Polar metabolites and lipids in lung of sedentary young adult male F344 rats

Six-month-old male Fischer 344 rats were kept as sedentary controls in an endurance-training study. They spent brief daily sessions on a stationary treadmill for eight weeks, and their lungs were then collected. The metabolite extracts were profiled by hydrophilic interaction liquid chromatography coupled to positive-ion high-resolution mass spectrometry.

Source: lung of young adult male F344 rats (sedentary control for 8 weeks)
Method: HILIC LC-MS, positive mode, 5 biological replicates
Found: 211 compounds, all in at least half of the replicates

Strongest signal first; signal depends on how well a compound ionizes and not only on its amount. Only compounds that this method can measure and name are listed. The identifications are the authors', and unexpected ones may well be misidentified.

rank,metabolite
1,Phosphocholine
2,PC 36:2
3,Leucine
4,Valine
5,Isoleucine
6,PC 30:0
7,CAR 2:0
8,Carnitine
9,Phenylalanine
10,SM 34:1;O2
11,PC 34:4
12,Glycerophosphocholine
13,Tryptophan
14,LPC 16:0
15,Betaine
16,SM 40:1;O2
17,PE P-38:5
18,Tyrosine
19,Taurine
20,PE P-36:5
21,beta-Alanine
22,LPC 18:0
23,PC O-36:5
24,Nicotinamide
25,PC 32:2
26,PE P-38:6
27,PC 34:3
28,PE 38:4
29,PE 34:0
30,Choline
31,PE 36:4
32,ADMA
33,PC O-38:6
34,Creatine
35,PE P-38:7
36,PE P-40:7
37,CAR 4:0
38,SM with a 18:0 acyl chain
39,Sphingosine
40,PE P-34:2
41,SM 34:2;O2
42,Glutamine
43,Arginine
44,SDMA
45,PE 34:2
46,PE 36:2
47,LPC 18:2
48,GABA
49,Pantothenic acid
50,2-Aminoisobutyric acid
51,SM with a 18:1 acyl chain
52,PC P-38:7
53,Cer 18:1;O2/24:1
54,SM 38:1;O2
55,PE 38:6
56,Sphinganine
57,LPC 20:4
58,Pantothenol
59,Histamine
60,CAR 3:0
61,Adenosine
62,LPC 18:1
63,5'-Methylthioadenosine
64,Proline
65,Proline betaine
66,Gamma-butyrobetaine
67,PE P-36:3
68,PE 40:6
69,CAR 18:1
70,LPE 18:0
71,CAR 5:0
72,Biliverdin
73,Glutamic acid
74,LPC 18:3
75,CAR 16:0
76,Cer 18:1;O2/16:0
77,CAR 18:0
78,Lysine
79,PE P-34:3
80,Creatinine
81,Inosine
82,"N6,N6,N6-Trimethyllysine"
83,CAR 14:0
84,PC O-34:3
85,CAR 20:4
86,Glycine
87,CAR 4:0;OH
88,Deoxycytidine
89,LPE 16:0
90,LPE 20:0
91,LPC 16:1
92,LPE 20:4
93,Aspartic acid
94,1-Methylnicotinamide
95,N1-Acetylspermidine
96,Trigonelline
97,Alanine
98,Methylguanidine
99,N-Acetylglutamine
100,Histidine
101,CAR 14:1
102,N-Acetyltryptophan
103,CAR 12:0
104,LPC 14:0
105,LPE 18:1
106,Cytidine
107,Methionine
108,CAR 18:2
109,PS P-36:2
110,Acetylcholine
111,Deoxyadenosine
112,S-Adenosylmethionine
113,Phytosphingosine
114,Thiamine
115,LPC 20:3
116,CAR 6:0
117,5-Methylcytidine
118,LPC 24:0
119,Citrulline
120,LPC 22:6
121,Hydroxyproline
122,CAR 14:2
123,Asparagine
124,Linoleoyl ethanolamide
125,3-Methylhistidine
126,LPC P-18:1
127,CAR 20:0
128,CAR 10:0
129,Xanthine
130,CAR 16:0;OH
131,Guanosine
132,CAR 8:0
133,CAR 18:1;OH
134,Threonine
135,Hypotaurine
136,Allantoin
137,Putrescine
138,Serotonin
139,LPE 22:6
140,N-Acetylornithine
141,Dimethylglycine
142,Biopterin
143,LPC 20:5
144,CAR 12:1
145,5-Methylcytosine
146,NMMA
147,LPC 22:4
148,LPC 22:5
149,CAR 26:0
150,Imidazolepropionic acid
151,Urocanic acid
152,LPE 18:3
153,SM with a 14:0 acyl chain
154,Glycocholic acid
155,S-Methylcysteine S-oxide
156,CAR 5:1
157,5-Hydroxytryptophol
158,C-Glycosyltryptophan
159,Pipecolic acid
160,N-Acetylaspartic acid
161,N-Acetylleucine
162,N1-Methyl-2-pyridone-5-carboxamide
163,N4-Acetylcytidine
164,Serine
165,1-Methyladenosine
166,Anserine
167,LPC 20:1
168,LPE 18:2
169,CAR 7:0
170,3-Guanidinopropionic acid
171,Imidazoleacetic acid
172,CAR DC 3:0;Me
173,Cystine
174,Pseudouridine
175,N-Acetylhistidine
176,Ornithine
177,Phenylacetylglycine
178,Guanidoacetic acid
179,Uric acid
180,Hippuric acid
181,N-Carbamoyl-beta-alanine
182,Glutamyl-lysine
183,N6-Acetyllysine
184,Homoarginine
185,Methionine sulfoxide
186,7-Methylguanine
187,Arachidoyl ethanolamide
188,N-Acetylputrescine
189,4-Guanidinobutanoic acid
190,4-Pyridoxic acid
191,N-Methylproline
192,N-Lauroylglycine
193,LPC P-16:1
194,Methylimidazoleacetic acid
195,Carnosine
196,Xanthosine
197,N-Acetylhistamine
198,N-alpha-Acetylarginine
199,Acisoga
200,"N6,N6-Dimethyllysine"
201,Kynurenic acid
202,N6-Methyllysine
203,Ala-Ala
204,CAR 3:0;DC
205,LPE 16:1
206,Glutathione
207,Homocitrulline
208,Pro-Gly
209,1-Methylhistamine
210,Cadaverine
211,N-Acetylmethionine

Phosphocholine and PC 36:2 dominate the signal, followed by leucine, valine and isoleucine. Acetylcarnitine (CAR 2:0) and carnitine sit near the top, reflecting fatty acid transport into mitochondria. Whole lung contains blood, so part of the amino acid and lysophosphatidylcholine signal may come from circulating plasma.